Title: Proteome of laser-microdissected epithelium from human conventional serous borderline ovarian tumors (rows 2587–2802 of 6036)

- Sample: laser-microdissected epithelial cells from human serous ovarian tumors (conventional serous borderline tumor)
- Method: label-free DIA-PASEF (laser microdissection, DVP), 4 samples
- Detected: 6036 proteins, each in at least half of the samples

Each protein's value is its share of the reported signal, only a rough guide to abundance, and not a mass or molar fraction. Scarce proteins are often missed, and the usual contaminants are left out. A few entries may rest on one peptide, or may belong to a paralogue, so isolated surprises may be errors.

ENAH (Protein enabled homolog): 39 ppm; STAT2 (Signal transducer and activator of transcription 2): 39 ppm; CC2D1A (Coiled-coil and C2 domain-containing protein 1A): 39 ppm; RBBP5 (Retinoblastoma-binding protein 5): 39 ppm; CPT1A (Carnitine O-palmitoyltransferase 1, liver isoform): 39 ppm; RAB3B/RAB3C (Ras-related protein Rab-3B): 39 ppm; AP1S1 (AP-1 complex subunit sigma-1A): 39 ppm; LRRC46 (Leucine-rich repeat-containing protein 46): 39 ppm; TXK (Tyrosine-protein kinase TXK): 39 ppm; DNAJC17 (DnaJ homolog subfamily C member 17): 39 ppm; FAHD2A (Oxaloacetate tautomerase FAHD2A, mitochondrial): 39 ppm; GALNT1 (Polypeptide N-acetylgalactosaminyltransferase 1): 39 ppm; CMBL (Carboxymethylenebutenolidase homolog): 39 ppm, found in 3 of 4.
RUSF1 (RUS family member 1): 39 ppm; MYDGF (Myeloid-derived growth factor): 39 ppm; GALK2 (N-acetylgalactosamine kinase): 39 ppm; RGS5 (Regulator of G-protein signaling 5): 38 ppm; ZC3H13 (Zinc finger CCCH domain-containing protein 13): 38 ppm; DDX41 (Probable ATP-dependent RNA helicase DDX41): 38 ppm; LSM4 (U6 snRNA-associated Sm-like protein LSm4): 38 ppm; DIDO1 (Death-inducer obliterator 1): 38 ppm; LRATD2 (Protein LRATD2): 38 ppm; GHDC (GH3 domain-containing protein): 38 ppm; MT-ND4 (NADH-ubiquinone oxidoreductase chain 4): 38 ppm; DYNC1LI2 (Cytoplasmic dynein 1 light intermediate chain 2): 38 ppm; CD46 (Membrane cofactor protein): 38 ppm.
GPX4 (Phospholipid hydroperoxide glutathione peroxidase GPX4): 38 ppm; ZRANB3 (DNA annealing helicase and endonuclease ZRANB3): 38 ppm; FBXO22 (F-box only protein 22): 38 ppm; CYB5A (Cytochrome b5): 38 ppm; STAG2 (Cohesin subunit SA-2): 38 ppm; RNMT (mRNA cap guanine-N(7) methyltransferase): 38 ppm; NEFM (Neurofilament medium polypeptide): 38 ppm; SEC24B (Protein transport protein Sec24B): 38 ppm; NECAP2 (Adaptin ear-binding coat-associated protein 2): 38 ppm; PCIF1 (mRNA (2'-O-methyladenosine-N(6)-)-methyltransferase): 38 ppm; SMCHD1 (Structural maintenance of chromosomes flexible hinge domain-containing protein 1): 38 ppm; PRCP (Lysosomal Pro-X carboxypeptidase): 38 ppm; CRMP1 (Dihydropyrimidinase-related protein 1): 38 ppm.
ENSA (Alpha-endosulfine): 38 ppm; BLM (RecQ-like DNA helicase BLM): 38 ppm; VPS4A (Vacuolar protein sorting-associated protein 4A): 38 ppm; NME7 (Nucleoside diphosphate kinase homolog 7): 38 ppm; GTF2F1 (General transcription factor IIF subunit 1): 38 ppm; RPL37A (Large ribosomal subunit protein eL43): 38 ppm; BAIAP2L1 (BAR/IMD domain-containing adapter protein 2-like 1): 38 ppm; CAVIN1 (Caveolae-associated protein 1): 38 ppm; FKBP15 (FK506-binding protein 15): 38 ppm; ETFDH (Electron transfer flavoprotein-ubiquinone oxidoreductase, mitochondrial): 38 ppm; PFDN1 (Prefoldin subunit 1): 38 ppm; ARL6IP1 (ADP-ribosylation factor-like protein 6-interacting protein 1): 38 ppm; MGST1 (Microsomal glutathione S-transferase 1): 38 ppm.
STX16 (Syntaxin-16): 37 ppm; KIF15 (Kinesin-like protein KIF15): 37 ppm, found in 2 of 4; WDR36 (WD repeat-containing protein 36): 37 ppm; TMEM67 (Meckelin): 37 ppm; HSPG2 (Basement membrane-specific heparan sulfate proteoglycan core protein): 37 ppm; REEP6 (Receptor expression-enhancing protein 6): 37 ppm; SMPD2 (Sphingomyelin phosphodiesterase 2): 37 ppm; SART1 (U4/U6.U5 tri-snRNP-associated protein 1): 37 ppm; STX12 (Syntaxin-12): 37 ppm; ZMYND10 (Zinc finger MYND domain-containing protein 10): 37 ppm; FAT3 (Protocadherin Fat 3): 37 ppm; YIPF4 (Protein YIPF4): 37 ppm; PAK1 (Serine/threonine-protein kinase PAK 1): 37 ppm.
MPI (Mannose-6-phosphate isomerase): 37 ppm; STOML3 (Stomatin-like protein 3): 37 ppm; ELOC (Elongin-C): 37 ppm; LARP7 (La-related protein 7): 37 ppm; NME5 (Nucleoside diphosphate kinase homolog 5): 37 ppm; TMOD3 (Tropomodulin-3): 37 ppm; NCBP2 (Nuclear cap-binding protein subunit 2): 37 ppm; COMMD2 (COMM domain-containing protein 2): 37 ppm; NAPG (Gamma-soluble NSF attachment protein): 37 ppm; IGF2R (Cation-independent mannose-6-phosphate receptor): 37 ppm; VTI1B (Vesicle transport through interaction with t-SNAREs homolog 1B): 37 ppm; FAF1 (FAS-associated factor 1): 37 ppm; LXN (Latexin): 37 ppm.
PPP2CA (Serine/threonine-protein phosphatase 2A catalytic subunit alpha isoform): 37 ppm; CHCHD6 (MICOS complex subunit MIC25): 37 ppm; C4A (Complement C4-A): 37 ppm; METTL3 (N(6)-adenosine-methyltransferase catalytic subunit METTL3): 37 ppm; IBA57 (Iron-sulfur cluster assembly factor IBA57, mitochondrial): 37 ppm; FSIP2 (Fibrous sheath-interacting protein 2): 37 ppm; HMBS (Porphobilinogen deaminase): 37 ppm; PCSK4 (Proprotein convertase subtilisin/kexin type 4): 37 ppm; DNAJA3 (DnaJ homolog subfamily A member 3, mitochondrial): 37 ppm; SAP30BP (SAP30-binding protein): 37 ppm; KDM1A (Lysine-specific histone demethylase 1A): 37 ppm; ASAP2 (Arf-GAP with SH3 domain, ANK repeat and PH domain-containing protein 2): 37 ppm; BDH1 (D-beta-hydroxybutyrate dehydrogenase, mitochondrial): 37 ppm.
CCDC17 (Coiled-coil domain-containing protein 17): 37 ppm; TMX2 (Thioredoxin-related transmembrane protein 2): 37 ppm; LCLAT1 (Lysocardiolipin acyltransferase 1): 37 ppm; XPOT (Exportin-T): 37 ppm; NDUFB7 (NADH dehydrogenase [ubiquinone] 1 beta subcomplex subunit 7): 37 ppm; HSPA4L (Heat shock 70 kDa protein 4L): 36 ppm; DPP4 (Dipeptidyl peptidase 4): 36 ppm; FNTA (Protein farnesyltransferase/geranylgeranyltransferase type-1 subunit alpha): 36 ppm; FAM83H (Protein FAM83H): 36 ppm; NXF1 (Nuclear RNA export factor 1): 36 ppm; DNPH1 (5-hydroxymethyl-dUMP N-hydrolase): 36 ppm; CASP8 (Caspase-8): 36 ppm; MRPL18 (Large ribosomal subunit protein uL18m): 36 ppm.
FLYWCH2 (FLYWCH family member 2): 36 ppm; ABHD10 (Palmitoyl-protein thioesterase ABHD10, mitochondrial): 36 ppm; PDCD5 (Programmed cell death protein 5): 36 ppm; DYNC1LI1 (Cytoplasmic dynein 1 light intermediate chain 1): 36 ppm; MAOA (Amine oxidase [flavin-containing] A): 36 ppm; IRGQ (Immunity-related GTPase family Q protein): 36 ppm; THOC6 (THO complex subunit 6): 36 ppm; ZC3HC1 (Zinc finger C3HC-type protein 1): 36 ppm; GHITM (Growth hormone-inducible transmembrane protein): 36 ppm; ECPAS (Proteasome adapter and scaffold protein ECM29): 36 ppm; CYSTM1 (Cysteine-rich and transmembrane domain-containing protein 1): 36 ppm; LSM1 (U6 snRNA-associated Sm-like protein LSm1): 36 ppm; SMARCA2 (SWI/SNF-related matrix-associated actin-dependent regulator of chromatin subfamily A member 2): 36 ppm.
RAP2B (Ras-related protein Rap-2b): 36 ppm; SNX27 (Sorting nexin-27): 36 ppm; MAD2L1 (Mitotic spindle assembly checkpoint protein MAD2A): 36 ppm; HDHD2 (Haloacid dehalogenase-like hydrolase domain-containing protein 2): 36 ppm; UBE2Z (Ubiquitin-conjugating enzyme E2 Z): 36 ppm; CHAMP1 (Chromosome alignment-maintaining phosphoprotein 1): 36 ppm; IGHV4-61/IGHV4-39/IGHV4-59/… (Immunoglobulin heavy variable 4-61): 36 ppm; CRNKL1 (Crooked neck-like protein 1): 36 ppm; DDX56 (Probable ATP-dependent RNA helicase DDX56): 36 ppm; DMRT2 (Doublesex- and mab-3-related transcription factor 2): 36 ppm; CIAPIN1 (Anamorsin): 36 ppm; MAPK14 (Mitogen-activated protein kinase 14): 36 ppm; PARS2 (Probable proline--tRNA ligase, mitochondrial): 36 ppm.
PKN2 (Serine/threonine-protein kinase N2): 36 ppm; ZBTB20 (Zinc finger and BTB domain-containing protein 20): 36 ppm; ELMOD2 (ELMO domain-containing protein 2): 36 ppm; SLC1A5 (Neutral amino acid transporter B(0)): 36 ppm; CTSC (Dipeptidyl peptidase 1): 36 ppm; PAF1 (RNA polymerase II-associated factor 1 homolog): 36 ppm; CDH6 (Cadherin-6): 36 ppm; AMDHD2 (N-acetylglucosamine-6-phosphate deacetylase): 36 ppm; APPL1 (DCC-interacting protein 13-alpha): 36 ppm; CKAP5 (Cytoskeleton-associated protein 5): 36 ppm; RBM12B (RNA-binding protein 12B): 36 ppm; FCSK (L-fucose kinase): 36 ppm; ZNF579 (Zinc finger protein 579): 36 ppm.
RSPH4A (Radial spoke head protein 4 homolog A): 36 ppm; MRPL20 (Large ribosomal subunit protein bL20m): 36 ppm; CLPX (ATP-dependent clpX-like chaperone, mitochondrial): 36 ppm; AGTRAP (Type-1 angiotensin II receptor-associated protein): 36 ppm; CORO6 (Coronin-6): 35 ppm; INPP5F (Phosphatidylinositide phosphatase SAC2): 35 ppm; NOP14 (Nucleolar protein 14): 35 ppm; SLC27A6 (Long-chain fatty acid transport protein 6): 35 ppm; MUC4 (Mucin-4): 35 ppm, found in 3 of 4; MRPL23 (Large ribosomal subunit protein uL23m): 35 ppm; PIH1D2 (PIH1 domain-containing protein 2): 35 ppm; CBX1 (Chromobox protein homolog 1): 35 ppm; COPZ1 (Coatomer subunit zeta-1): 35 ppm.
TSNAX (Translin-associated protein X): 35 ppm; RHOT1 (Mitochondrial Rho GTPase 1): 35 ppm; KPNA6 (Importin subunit alpha-7): 35 ppm; CIAO2B (Cytosolic iron-sulfur assembly component 2B): 35 ppm; INTS11 (Integrator complex subunit 11): 35 ppm; NDUFA3 (NADH dehydrogenase [ubiquinone] 1 alpha subcomplex subunit 3): 35 ppm; QDPR (Dihydropteridine reductase): 35 ppm; AAAS (Aladin): 35 ppm; RBM34 (RNA-binding protein 34): 35 ppm; SCAMP2 (Secretory carrier-associated membrane protein 2): 35 ppm; TMEM17 (Transmembrane protein 17): 35 ppm; MLYCD (Malonyl-CoA decarboxylase, mitochondrial): 35 ppm; SLC35E1 (Solute carrier family 35 member E1): 35 ppm.
RUFY2 (RUN and FYVE domain-containing protein 2): 35 ppm; TTC7B (Tetratricopeptide repeat protein 7B): 35 ppm; BBOX1 (Gamma-butyrobetaine dioxygenase): 35 ppm; HIP1 (Huntingtin-interacting protein 1): 35 ppm; ADSL (Adenylosuccinate lyase): 35 ppm; COL7A1 (Collagen alpha-1(VII) chain): 35 ppm; IWS1 (Protein IWS1 homolog): 35 ppm; RAB8B (Ras-related protein Rab-8B): 35 ppm; EIF2A (Eukaryotic translation initiation factor 2A): 35 ppm; THOP1 (Thimet oligopeptidase): 35 ppm; ACADS (Short-chain specific acyl-CoA dehydrogenase, mitochondrial): 35 ppm; TPT1 (Translationally-controlled tumor protein): 35 ppm; GSDMD (Gasdermin-D): 35 ppm.
MRPS31 (Small ribosomal subunit protein mS31): 35 ppm; NTMT1 (N-terminal Xaa-Pro-Lys N-methyltransferase 1): 35 ppm; SUGP2 (SURP and G-patch domain-containing protein 2): 35 ppm; WASHC5 (WASH complex subunit 5): 35 ppm; ITPA (Inosine triphosphate pyrophosphatase): 35 ppm; GAPVD1 (GTPase-activating protein and VPS9 domain-containing protein 1): 35 ppm; PDXP (Chronophin): 35 ppm; OTUD4 (OTU domain-containing protein 4): 35 ppm; EIPR1 (EARP and GARP complex-interacting protein 1): 35 ppm; LANCL2 (LanC-like protein 2): 34 ppm; DNALI1 (Axonemal dynein light intermediate polypeptide 1): 34 ppm; GALNT7 (N-acetylgalactosaminyltransferase 7): 34 ppm; UTP25 (U3 small nucleolar RNA-associated protein 25 homolog): 34 ppm.
TK2 (Thymidine kinase 2, mitochondrial): 34 ppm; MROH1 (Maestro heat-like repeat-containing protein family member 1): 34 ppm; APOH (Beta-2-glycoprotein 1): 34 ppm; TIPARP (Protein mono-ADP-ribosyltransferase TIPARP): 34 ppm; CLIC5 (Chloride intracellular channel protein 5): 34 ppm; ATM (Serine-protein kinase ATM): 34 ppm; UBL4A (Ubiquitin-like protein 4A): 34 ppm; MRPL4 (Large ribosomal subunit protein uL4m): 34 ppm; CGN (Cingulin): 34 ppm; GIT1 (ARF GTPase-activating protein GIT1): 34 ppm; A1BG (Alpha-1B-glycoprotein): 34 ppm; YARS2 (Tyrosine--tRNA ligase, mitochondrial): 34 ppm; DHX57 (Putative ATP-dependent RNA helicase DHX57): 34 ppm.
MYBPC1 (Myosin-binding protein C, slow-type): 34 ppm; ATP6V1D (V-type proton ATPase subunit D): 34 ppm; SH3GLB1 (Endophilin-B1): 34 ppm; WDR3 (WD repeat-containing protein 3): 34 ppm; UTRN (Utrophin): 34 ppm; MSRA (Mitochondrial peptide methionine sulfoxide reductase): 34 ppm; NPLOC4 (Nuclear protein localization protein 4 homolog): 34 ppm; PYM1 (Partner of Y14 and mago): 34 ppm.